**Arabidopsis thaliana METK4, S-adenosylmethionine synthase 4**

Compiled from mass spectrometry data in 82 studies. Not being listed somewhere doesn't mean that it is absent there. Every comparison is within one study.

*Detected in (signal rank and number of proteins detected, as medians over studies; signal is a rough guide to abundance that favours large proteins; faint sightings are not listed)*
• cell suspension culture	#7 of 4800 (1 study)
• cultured cells	#42 of 3500 (3 studies, 10 to 260)
• leaf epidermis	#64 of 3700 (1 study)
• leaf epidermis (Arabidopsis thaliana with Fusarium graminearum)	#74 of 3600 (1 study)
• root	#130 of 4800 (7 studies, 71 to 340)
• seedling	#130 of 3800 (20 studies, middle half 75 to 210)
• shoot	#160 of 4100 (6 studies, 82 to 1800)
• seedling (Arabidopsis thaliana with Actinacidiphila bryophytorum)	#130 of 2400 (1 study)
• whole plant	#180 of 4600 (5 studies, 22 to 570)
• seedling (Arabidopsis thaliana with Actinacidiphila cocklensis)	#130 of 2400 (1 study)
• rosette	#140 of 2500 (5 studies, 44 to 470)
• leaf	#140 of 2500 (15 studies, middle half 110 to 190)
• leaf trichomes	#120 of 940 (1 study)
• mature pollen	#780 of 3700 (1 study)
• embryo	#770 of 1900 (1 study)
• seed	#990 of 1400 (3 studies, 410 to 1500)
• dry seed	#1700 of 2800 (1 study)

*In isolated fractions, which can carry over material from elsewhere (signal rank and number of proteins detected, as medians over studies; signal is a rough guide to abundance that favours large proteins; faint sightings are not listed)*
• cell suspension culture, soluble fraction	#3 of 6000 (1 study)
• hypocotyl, cytosol	#7 of 2900 (1 study)
• cotyledon, soluble fraction	#32 of 1800 (1 study)
• root, plasma membrane	#140 of 4800 (1 study)
• leaf, membranes	#120 of 2600 (1 study)
• leaf, Golgi apparatus	#74 of 730 (1 study)
• leaf nuclei, nuclear extract	#110 of 1600 (1 study)
• cultured cells, clathrin-coated vesicles	#160 of 3400 (1 study)
• leaf, soluble fraction	#160 of 2000 (2 studies, 120 to 200)
• leaf, ammonium sulfate fraction	#140 of 1300 (1 study)
• leaf, apoplastic fluid	#270 of 1300 (1 study)
• inflorescence, nuclei-enriched extract	#600 of 3200 (1 study)
• leaf apoplast, apoplastic fluid (Arabidopsis thaliana with Albugo laibachii)	#540 of 2000 (1 study)
• seed, polysomes	#970 of 5300 (1 study)
• shoot, thylakoids	#690 of 2600 (1 study)
• seed, monosomes	#1500 of 6300 (1 study)

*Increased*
• seeds of Arabidopsis thaliana Col-0; 26 h vs 6 h after imbibition: 6.9x (n=3)
• seeds of Arabidopsis thaliana Col-0; 48 h vs 26 h after imbibition: 14x (n=3)
• seeds of Arabidopsis thaliana accession Col-0; imbibed (48 h) vs after-ripened seeds, monosomal fraction: 8x (n=3)
• seeds of Arabidopsis thaliana accession Col-0; imbibed (48 h) vs freshly harvested seeds, polysomal fraction: 5.5x (n=3)
• seedlings of Arabidopsis thaliana Col-0; 150 mM NaCl for 2 days vs untreated, in Col-0: 1.7x (n=3)
• shoots of Arabidopsis thaliana seedlings; 48 h phosphate resupply vs continued phosphate starvation: 1.7x (n=4)

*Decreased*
• seeds of Arabidopsis thaliana accession Cvi-0 vs seeds of Arabidopsis thaliana accession Col-0; Cvi-0 vs Col-0, imbibed seeds, monosomal fraction: 5.3x (n=3)
• seeds of Arabidopsis thaliana accession Cvi-0 vs seeds of Arabidopsis thaliana accession Col-0; Cvi-0 vs Col-0, imbibed seeds, polysomal fraction: 8.7x (n=3)
• whole seedlings of Arabidopsis thaliana Col-0 grown 3 days in the dark; 72 h white light vs 0 h (etiolated): 1.5x (n=3)
• Arabidopsis thaliana Col-0 plants; carbon starvation vs control with carbon: 2x (n=4)
• Arabidopsis thaliana plants; carbon starvation vs control with carbon, in atg5 knockout: 2.4x (n=4)
• Arabidopsis thaliana plants; carbon starvation vs control with carbon, in atg7 knockout: 2.2x (n=4)
• Arabidopsis thaliana plants; carbon starvation vs control with carbon, in atg8 nine-gene mutant: 2.2x (n=4)

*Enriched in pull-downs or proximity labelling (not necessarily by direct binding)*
• streptavidin-enriched biotinylated proteins from aerial parts of estradiol-induced transgenic Arabidopsis thaliana plants; MKK2-TurboID pull-down vs TurboID alone: 15x (n=3)
• anti-GFP pull-downs from nuclei-enriched leaf fractions of Arabidopsis thaliana plants infiltrated with Pseudomonas syringae pv. tomato DC3000 avrRps4; EDS1-YFP pull-down vs TRB1-GFP pull-down: 8.1x (n=4)
• anti-GFP pull-downs from Arabidopsis thaliana root cultures expressing SCE1-mVenus; SCE1-mVenus pull-down vs VAM3-mVenus and SHR-mVenus negative-control pull-downs: quantified only in SCE1 control (n=3)
• anti-GFP pull-downs from 4-day-old Arabidopsis thaliana seedlings; TPLATE-SWM-GFP pull-down vs Col-0 control: 12x (n=3)
• formaldehyde-crosslinked seedlings of Arabidopsis thaliana, snRNA pull-downs with biotinylated antisense oligonucleotides; U1 snRNA pull-down vs lacZ control oligonucleotide: quantified only in U1 snRNA (n=3)

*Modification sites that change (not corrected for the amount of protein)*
• K331 ubiquitination (K-ε-GG) (Q9LUT2): 10-day-old Arabidopsis thaliana seedlings; dexamethasone (10 µM, 6 h, VND7 induction) vs mock, in VND7-VP16-GR line: 4.7x lower (n=4)
• K387 ubiquitination (K-ε-GG) (Q9LUT2): 10-day-old Arabidopsis thaliana seedlings; dexamethasone (10 µM, 6 h, VND7 induction) vs mock, in VND7-VP16-GR line: 4.8x lower (n=4)